# PA14_55200 – Probable amidase in Pseudomonas aeruginosa

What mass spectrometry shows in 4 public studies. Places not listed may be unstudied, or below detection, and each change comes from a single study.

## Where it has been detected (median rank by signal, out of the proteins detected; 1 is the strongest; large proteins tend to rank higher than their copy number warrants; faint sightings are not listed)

- pellicle biofilm: no. 970 of 1800 (1 study)

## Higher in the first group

- 10 µM calprotectin vs untreated [Pseudomonas aeruginosa PA14 cells grown in metal-replete chemically defined medium]: 1.6-fold (n=5)

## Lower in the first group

- nutrient-replete growth vs 48 h nitrogen starvation [Pseudomonas aeruginosa UCBPP-PA14 cells in MOPS minimal medium]: 7.1-fold (n=4)
- 3 h vs 1 h of growth [Pseudomonas aeruginosa PA14 liquid cultures]: 1.8-fold (n=4)